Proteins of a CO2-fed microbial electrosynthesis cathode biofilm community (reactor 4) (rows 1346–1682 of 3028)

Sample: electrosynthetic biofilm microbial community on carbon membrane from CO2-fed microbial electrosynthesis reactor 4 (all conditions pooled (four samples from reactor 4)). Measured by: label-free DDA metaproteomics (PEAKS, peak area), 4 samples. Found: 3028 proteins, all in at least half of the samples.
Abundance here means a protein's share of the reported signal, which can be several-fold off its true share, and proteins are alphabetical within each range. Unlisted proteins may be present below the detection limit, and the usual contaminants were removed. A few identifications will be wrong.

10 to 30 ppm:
* DKPMEIEH_01637 60 kDa chaperonin 1
* DKPMEIEH_02460 Hydroxylamine reductase
* DKPMEIEH_02630 Adenylylsulfate reductase subunit alpha
* DKPMEIEH_02950 Cytochrome bo(3) ubiquinol oxidase subunit 2
* DKPMEIEH_03102 Aldose 1-epimerase
* DKPMEIEH_03584 hypothetical protein
* DKPMEIEH_06196 Sulfite reductase dissimilatory-type subunit alpha
* DKPMEIEH_06413 TonB-dependent receptor P3
* DKPMEIEH_06464 TonB-dependent receptor SusC
* DKPMEIEH_08087 Fructose-1 6-bisphosphatase class 2
* DKPMEIEH_101416 L-fucose isomerase
* DKPMEIEH_10254 Membrane lipoprotein TmpC
* DKPMEIEH_103920 Phosphoenolpyruvate carboxykinase (ATP)
* DKPMEIEH_104595 DNA-directed RNA polymerase subunit beta'
* DKPMEIEH_104935 hypothetical protein
* DKPMEIEH_105177 hypothetical protein
* DKPMEIEH_105179 NAD-specific glutamate dehydrogenase
* DKPMEIEH_106291 hypothetical protein
* DKPMEIEH_106452 DNA-binding protein HU
* DKPMEIEH_108746 hypothetical protein
* DKPMEIEH_108747 hypothetical protein
* DKPMEIEH_108763 NAD-reducing hydrogenase HoxS subunit beta
* DKPMEIEH_109031 Fumarate reductase iron-sulfur subunit
* DKPMEIEH_109172 50S ribosomal protein L7/L12
* DKPMEIEH_110653 Nitrite transporter NirC
* DKPMEIEH_110663 Formyltransferase/hydrolase complex Fhc subunit A
* DKPMEIEH_111034 Formyltransferase/hydrolase complex Fhc subunit A
* DKPMEIEH_112082 Starch-binding protein SusD
* DKPMEIEH_112897 Rubrerythrin-2
* DKPMEIEH_112924 Caffeyl-CoA reductase-Etf complex subunit CarE
* DKPMEIEH_112928 60 kDa chaperonin
* DKPMEIEH_113010 Oligopeptide transport ATP-binding protein OppD
* DKPMEIEH_113107 hypothetical protein
* DKPMEIEH_113855 hypothetical protein
* DKPMEIEH_113923 hypothetical protein
* DKPMEIEH_113929 hypothetical protein
* DKPMEIEH_114290 Protein QmcA
* DKPMEIEH_114881 Molybdenum-pterin-binding protein 2
* DKPMEIEH_115379 Sulfite reductase dissimilatory-type subunit gamma
* DKPMEIEH_115443 Tol-Pal system protein TolQ
* DKPMEIEH_115808 Glutamine-binding periplasmic protein
* DKPMEIEH_115874 Peptidoglycan-associated lipoprotein
* DKPMEIEH_115892 60 kDa chaperonin
* DKPMEIEH_117365 hypothetical protein
* DKPMEIEH_117456 hypothetical protein
* DKPMEIEH_118635 Putative thiosulfate sulfurtransferase SseA
* DKPMEIEH_118690 Succinyl-CoA:acetate CoA-transferase
* DKPMEIEH_11879 Desulfoferrodoxin
* DKPMEIEH_118860 Cell wall synthesis protein Wag31
* DKPMEIEH_119053 Citrate synthase 1
* DKPMEIEH_119067 Glutamate-1-semialdehyde 2 1-aminomutase
* DKPMEIEH_119127 Succinate dehydrogenase flavoprotein subunit
* DKPMEIEH_119939 TonB-dependent receptor P26
* DKPMEIEH_120219 hypothetical protein
* DKPMEIEH_122710 hypothetical protein
* DKPMEIEH_122746 Fructose-bisphosphate aldolase
* DKPMEIEH_124117 Enolase
* DKPMEIEH_124354 Superoxide dismutase
* DKPMEIEH_125606 ATP synthase subunit alpha
* DKPMEIEH_126682 putative epimerase/dehydratase
* DKPMEIEH_128518 Triosephosphate isomerase
* DKPMEIEH_12887 hypothetical protein
* DKPMEIEH_129536 Putative amino-acid ABC transporter-binding protein YhdW
* DKPMEIEH_129700 Glycine cleavage system H protein
* DKPMEIEH_129705 Glycine cleavage system H protein
* DKPMEIEH_132063 Glyceraldehyde-3-phosphate dehydrogenase A
* DKPMEIEH_133393 Aconitate/2-methylaconitate hydratase
* DKPMEIEH_133400 O-acetyl-L-homoserine sulfhydrylase
* DKPMEIEH_135574 2-oxoglutarate oxidoreductase subunit KorB
* DKPMEIEH_135716 Membrane lipoprotein TmpC
* DKPMEIEH_136310 3-hydroxylaminophenol mutase
* DKPMEIEH_136672 Outer membrane protein A
* DKPMEIEH_137030 Superoxide dismutase
* DKPMEIEH_138130 hypothetical protein
* DKPMEIEH_13891 hypothetical protein
* DKPMEIEH_138969 Putative septation protein SpoVG
* DKPMEIEH_139251 Acyl-CoA dehydrogenase short-chain specific
* DKPMEIEH_140878 Glyceraldehyde-3-phosphate dehydrogenase
* DKPMEIEH_140891 O-acetyl-L-homoserine sulfhydrylase
* DKPMEIEH_141101 50S ribosomal protein L7/L12
* DKPMEIEH_141206 Biotin carboxyl carrier protein of acetyl-CoA carboxylase
* DKPMEIEH_142398 Elongation factor Tu
* DKPMEIEH_143883 Malate dehydrogenase
* DKPMEIEH_147578 ATP-dependent zinc metalloprotease FtsH
* DKPMEIEH_148053 60 kDa chaperonin
* DKPMEIEH_148227 Elongation factor Tu
* DKPMEIEH_148278 Inorganic pyrophosphatase
* DKPMEIEH_148321 Chaperone protein ClpB
* DKPMEIEH_148725 hypothetical protein
* DKPMEIEH_151930 hypothetical protein
* DKPMEIEH_157757 hypothetical protein
* DKPMEIEH_158107 Membrane lipoprotein TmpC
* DKPMEIEH_159433 hypothetical protein
* DKPMEIEH_161920 Serine hydroxymethyltransferase
* DKPMEIEH_163074 Copper-containing nitrite reductase
* DKPMEIEH_164842 Acryloyl-CoA reductase electron transfer subunit gamma
* DKPMEIEH_165330 Succinate--CoA ligase
* DKPMEIEH_16886 Formate hydrogenlyase subunit 5
* DKPMEIEH_170177 Adenylosuccinate synthetase
* DKPMEIEH_170233 DNA-directed RNA polymerase subunit beta'
* DKPMEIEH_170269 hypothetical protein
* DKPMEIEH_170547 Elongation factor Ts
* DKPMEIEH_170617 Nucleoside diphosphate kinase
* DKPMEIEH_170992 hypothetical protein
* DKPMEIEH_171028 Carbamoyl-phosphate synthase large chain
* DKPMEIEH_171078 putative transcriptional regulatory protein
* DKPMEIEH_171188 Pyridoxine kinase
* DKPMEIEH_171213 Argininosuccinate synthase
* DKPMEIEH_171215 Acetylornithine aminotransferase
* DKPMEIEH_171257 Glutamate-1-semialdehyde 2 1-aminomutase
* DKPMEIEH_171258 Delta-aminolevulinic acid dehydratase
* DKPMEIEH_171271 Acetolactate synthase large subunit IlvB1
* DKPMEIEH_171875 hypothetical protein
* DKPMEIEH_172468 NADP-specific glutamate dehydrogenase
* DKPMEIEH_172481 Cytochrome bd ubiquinol oxidase subunit 1
* DKPMEIEH_172877 Acyl-CoA dehydrogenase short-chain specific
* DKPMEIEH_173053 Hydroxylamine reductase
* DKPMEIEH_175300 Caffeyl-CoA reductase-Etf complex subunit CarD
* DKPMEIEH_175304 3-hydroxybutyryl-CoA dehydrogenase
* DKPMEIEH_176402 Multifunctional 2-oxoglutarate metabolism enzyme
* DKPMEIEH_178392 hypothetical protein
* DKPMEIEH_24746 Cold shock protein CspB
* DKPMEIEH_24832 hypothetical protein
* DKPMEIEH_24924 Ornithine carbamoyltransferase
* DKPMEIEH_27338 hypothetical protein
* DKPMEIEH_27958 hypothetical protein
* DKPMEIEH_28956 L-fucose isomerase
* DKPMEIEH_29699 Pyruvate phosphate dikinase
* DKPMEIEH_29821 hypothetical protein
* DKPMEIEH_32305 Leucine- isoleucine- valine- threonine- and alanine-binding protein
* DKPMEIEH_34672 Membrane lipoprotein TmpC
* DKPMEIEH_34844 Ketol-acid reductoisomerase (NAD(+))
* DKPMEIEH_34976 TonB-dependent receptor SusC
* DKPMEIEH_35545 Mannosylglucosyl-3-phosphoglycerate phosphatase
* DKPMEIEH_35869 Methionine synthase
* DKPMEIEH_35886 Proton/sodium-glutamate symport protein
* DKPMEIEH_35998 hypothetical protein
* DKPMEIEH_36015 N-acetylcysteine deacetylase
* DKPMEIEH_36018 hypothetical protein
* DKPMEIEH_36020 hypothetical protein
* DKPMEIEH_36097 putative peptidyl-prolyl cis-trans isomerase
* DKPMEIEH_36213 hypothetical protein
* DKPMEIEH_36339 Prolyl-tRNA editing protein ProX
* DKPMEIEH_36342 putative FAD-linked oxidoreductase
* DKPMEIEH_36368 D-proline reductase subunit gamma
* DKPMEIEH_36391 4-hydroxy-tetrahydrodipicolinate reductase
* DKPMEIEH_36434 2-oxoisovalerate dehydrogenase subunit beta
* DKPMEIEH_36439 hypothetical protein
* DKPMEIEH_36645 PqqA peptide cyclase
* DKPMEIEH_36687 Anaerobic sulfite reductase subunit A
* DKPMEIEH_36844 Nicotinate-nucleotide--dimethylbenzimidazole phosphoribosyltransferase
* DKPMEIEH_36925 Hydroxyacylglutathione hydrolase GloC
* DKPMEIEH_36941 L-methionine gamma-lyase
* DKPMEIEH_36992 Phenylalanine--tRNA ligase alpha subunit
* DKPMEIEH_37045 Gamma-glutamyl phosphate reductase
* DKPMEIEH_37108 Trigger factor
* DKPMEIEH_37136 hypothetical protein
* DKPMEIEH_37183 Nitrilase
* DKPMEIEH_37424 hypothetical protein
* DKPMEIEH_37516 ATP synthase subunit b sodium ion specific
* DKPMEIEH_37618 Cyclic di-AMP receptor A
* DKPMEIEH_37634 Serine-pyruvate aminotransferase
* DKPMEIEH_37713 UDP-N-acetylglucosamine 1-carboxyvinyltransferase 2
* DKPMEIEH_37735 3-hydroxyacyl-[acyl-carrier-protein] dehydratase FabZ
* DKPMEIEH_37814 hypothetical protein
* DKPMEIEH_37825 Beta sliding clamp
* DKPMEIEH_37849 Cystathionine beta-lyase PatB
* DKPMEIEH_37865 hypothetical protein
* DKPMEIEH_37892 NADH pyrophosphatase
* DKPMEIEH_37922 putative PIN and TRAM-domain containing protein YacL
* DKPMEIEH_37957 50S ribosomal protein L5
* DKPMEIEH_37960 50S ribosomal protein L6
* DKPMEIEH_38048 Serine acetyltransferase
* DKPMEIEH_38138 Tryptophan--tRNA ligase
* DKPMEIEH_38181 hypothetical protein
* DKPMEIEH_38196 hypothetical protein
* DKPMEIEH_38455 Glutamate-1-semialdehyde 2 1-aminomutase 2
* DKPMEIEH_38475 Sensor histidine kinase TodS
* DKPMEIEH_38535 Coenzyme A biosynthesis bifunctional protein CoaBC
* DKPMEIEH_38550 hypothetical protein
* DKPMEIEH_38579 hypothetical protein
* DKPMEIEH_38616 hypothetical protein
* DKPMEIEH_38650 Dihydropteroate synthase
* DKPMEIEH_38679 Regulatory protein AsnC
* DKPMEIEH_38746 hypothetical protein
* DKPMEIEH_38757 Cell shape-determining protein MreB
* DKPMEIEH_38765 Septum site-determining protein MinD
* DKPMEIEH_38785 L-seryl-tRNA(Sec) selenium transferase
* DKPMEIEH_38831 Protein GrpE
* DKPMEIEH_38838 putative protein YqeY
* DKPMEIEH_38848 Pyruvate phosphate dikinase
* DKPMEIEH_38890 N5-carboxyaminoimidazole ribonucleotide mutase
* DKPMEIEH_38948 2-hydroxy-3-oxopropionate reductase
* DKPMEIEH_38980 Chemotaxis protein CheA
* DKPMEIEH_38983 Chemotaxis protein CheW
* DKPMEIEH_39035 Nicotinate-nucleotide--dimethylbenzimidazole phosphoribosyltransferase
* DKPMEIEH_39149 Aminopeptidase YpdF
* DKPMEIEH_39190 hypothetical protein
* DKPMEIEH_39212 Histidinol dehydrogenase
* DKPMEIEH_39216 Histidinol-phosphate aminotransferase
* DKPMEIEH_39277 Stage IV sporulation protein A
* DKPMEIEH_39295 putative protein
* DKPMEIEH_39296 putative protein
* DKPMEIEH_39341 Translation initiation factor IF-2
* DKPMEIEH_39371 hypothetical protein
* DKPMEIEH_39447 hypothetical protein
* DKPMEIEH_40607 Enolase
* DKPMEIEH_40851 Putative amino-acid ABC transporter-binding protein YhdW
* DKPMEIEH_42598 Superoxide dismutase
* DKPMEIEH_42869 hypothetical protein
* DKPMEIEH_43526 hypothetical protein
* DKPMEIEH_44488 Elongation factor Tu
* DKPMEIEH_46068 hypothetical protein
* DKPMEIEH_48398 hypothetical protein
* DKPMEIEH_49241 Nitric oxide reductase
* DKPMEIEH_49291 Glutaconate CoA-transferase subunit A
* DKPMEIEH_49297 Glutaconyl-CoA decarboxylase subunit alpha
* DKPMEIEH_49709 2-oxoisovalerate dehydrogenase subunit beta
* DKPMEIEH_49940 Fructose-bisphosphate aldolase
* DKPMEIEH_50664 Nitric oxide reductase
* DKPMEIEH_52514 Peptide transporter CstA
* DKPMEIEH_52519 hypothetical protein
* DKPMEIEH_52651 Urocanate hydratase
* DKPMEIEH_53163 10 kDa chaperonin
* DKPMEIEH_53320 hypothetical protein
* DKPMEIEH_53695 Short-chain-enoyl-CoA hydratase
* DKPMEIEH_54446 TonB-dependent receptor SusC
* DKPMEIEH_55652 hypothetical protein
* DKPMEIEH_57538 hypothetical protein
* DKPMEIEH_60001 Cytochrome bd-II ubiquinol oxidase subunit 1
* DKPMEIEH_60596 6 7-dimethyl-8-ribityllumazine synthase
* DKPMEIEH_60619 hypothetical protein
* DKPMEIEH_62157 hypothetical protein
* DKPMEIEH_63516 putative protein
* DKPMEIEH_63608 Multiple sugar-binding protein
* DKPMEIEH_66101 Chaperone protein DnaK
* DKPMEIEH_67266 Fructose-bisphosphate aldolase
* DKPMEIEH_69555 4-hydroxy-4-methyl-2-oxoglutarate aldolase/4-carboxy-4-hydroxy-2-oxoadipate aldolase
* DKPMEIEH_72073 hypothetical protein
* DKPMEIEH_73336 Rubrerythrin
* DKPMEIEH_74104 hypothetical protein
* DKPMEIEH_75110 30S ribosomal protein S11
* DKPMEIEH_75424 Chaperone protein DnaK
* DKPMEIEH_77299 Glutaconyl-CoA decarboxylase subunit alpha
* DKPMEIEH_78603 Alpha-L-rhamnosidase
* DKPMEIEH_79204 Bacterioferritin
* DKPMEIEH_79919 Long-chain-alcohol dehydrogenase 2
* DKPMEIEH_82135 hypothetical protein
* DKPMEIEH_82182 hypothetical protein
* DKPMEIEH_82884 Pyruvate phosphate dikinase
* DKPMEIEH_83380 TonB-dependent receptor P3
* DKPMEIEH_83720 O-acetylserine sulfhydrylase
* DKPMEIEH_85786 50S ribosomal protein L9
* DKPMEIEH_85831 Dihydroxyacetone phosphatase
* DKPMEIEH_85950 O-acetyl-L-homoserine sulfhydrylase
* DKPMEIEH_86114 hypothetical protein
* DKPMEIEH_86203 5-hydroxybenzimidazole synthase BzaB
* DKPMEIEH_86247 Aspartate carbamoyltransferase catalytic subunit
* DKPMEIEH_86249 Dihydroorotase
* DKPMEIEH_86277 Nicotinate phosphoribosyltransferase
* DKPMEIEH_86329 Ion-translocating oxidoreductase complex subunit C
* DKPMEIEH_86429 50S ribosomal protein L23
* DKPMEIEH_86454 30S ribosomal protein S11
* DKPMEIEH_86513 putative formate transporter 1
* DKPMEIEH_86640 dTDP-4-dehydrorhamnose 3 5-epimerase
* DKPMEIEH_86655 hypothetical protein
* DKPMEIEH_86657 UDP-glucose 4-epimerase
* DKPMEIEH_86746 hypothetical protein
* DKPMEIEH_86841 Ribosome hibernation promotion factor
* DKPMEIEH_86939 Penicillin-binding protein 1F
* DKPMEIEH_86953 Glutamate--tRNA ligase
* DKPMEIEH_86955 Protein translocase subunit SecF
* DKPMEIEH_86960 putative protein
* DKPMEIEH_86971 Aspartate--tRNA ligase
* DKPMEIEH_86999 hypothetical protein
* DKPMEIEH_87378 Ribulokinase
* DKPMEIEH_87436 Chaperone protein ClpB
* DKPMEIEH_87842 Acyl carrier protein
* DKPMEIEH_89303 V-type sodium ATPase subunit B
* DKPMEIEH_89997 Glutaconate CoA-transferase subunit A
* DKPMEIEH_90412 TonB-dependent receptor P3
* DKPMEIEH_90674 2-oxoglutarate oxidoreductase subunit KorB
* DKPMEIEH_90679 Cysteine synthase
* DKPMEIEH_92959 Rubrerythrin
* DKPMEIEH_93579 putative nicotinate-nucleotide pyrophosphorylase [carboxylating]
* DKPMEIEH_93732 Glutamine-binding periplasmic protein
* DKPMEIEH_93741 Translation initiation factor IF-2
* DKPMEIEH_93750 NAD(P) transhydrogenase subunit beta
* DKPMEIEH_94153 ATP synthase gamma chain
* DKPMEIEH_94156 ATP synthase subunit b
* DKPMEIEH_94185 hypothetical protein
* DKPMEIEH_94242 Protein translocase subunit SecA
* DKPMEIEH_94258 Elongation factor Ts
* DKPMEIEH_94259 hypothetical protein
* DKPMEIEH_94294 Triosephosphate isomerase
* DKPMEIEH_94372 Elongation factor G
* DKPMEIEH_94389 Aromatic-amino-acid aminotransferase
* DKPMEIEH_94414 NADH-quinone oxidoreductase subunit M
* DKPMEIEH_94423 NADH-quinone oxidoreductase subunit D
* DKPMEIEH_94702 Isocitrate dehydrogenase
* DKPMEIEH_94890 hypothetical protein
* DKPMEIEH_94906 Diacetylchitobiose uptake system ATP-binding protein MsiK
* DKPMEIEH_94948 hypothetical protein
* DKPMEIEH_95231 3-phenylpropionate-dihydrodiol/cinnamic acid-dihydrodiol dehydrogenase
* DKPMEIEH_95273 2-hydroxy-1 4-benzoquinone reductase
* DKPMEIEH_95294 Iron-sulfur cluster carrier protein
* DKPMEIEH_95376 Succinate-semialdehyde dehydrogenase
* DKPMEIEH_95475 Beta sliding clamp
* DKPMEIEH_95501 putative glycerol uptake facilitator protein
* DKPMEIEH_95867 Aldo-keto reductase IolS
* DKPMEIEH_95935 Pyruvate phosphate dikinase
* DKPMEIEH_96012 Fructose-bisphosphate aldolase
* DKPMEIEH_96067 hypothetical protein
* DKPMEIEH_96440 Fumarate reductase flavoprotein subunit
* DKPMEIEH_97297 Gamma-glutamyl phosphate reductase
* DKPMEIEH_97472 Anti-sigma-B factor antagonist
* DKPMEIEH_97473 Serine-protein kinase RsbW
* DKPMEIEH_97600 Propanediol utilization protein PduU
* DKPMEIEH_97883 Adenylosuccinate lyase
* DKPMEIEH_97890 Dipeptide transport ATP-binding protein DppD
* DKPMEIEH_97892 Hydrophobic dipeptide epimerase
* DKPMEIEH_98016 Polyisoprenyl-teichoic acid--peptidoglycan teichoic acid transferase TagU
* DKPMEIEH_98088 hypothetical protein
* DKPMEIEH_98237 NAD-dependent protein deacetylase
* DKPMEIEH_98261 NAD-dependent methanol dehydrogenase
* DKPMEIEH_98268 2 3-dimethylmalate dehydratase large subunit
* DKPMEIEH_98294 hypothetical protein
* DKPMEIEH_98411 hypothetical protein
* DKPMEIEH_98519 hypothetical protein
* DKPMEIEH_98635 Isatin hydrolase
* DKPMEIEH_98643 GTP cyclohydrolase 1 type 2
* DKPMEIEH_98790 hypothetical protein
* DKPMEIEH_98954 Phenylacetate-coenzyme A ligase
* DKPMEIEH_99140 putative protein YbdM
* DKPMEIEH_99315 50S ribosomal protein L21
* DKPMEIEH_99342 1-deoxy-D-xylulose 5-phosphate reductoisomerase
* DKPMEIEH_99350 hypothetical protein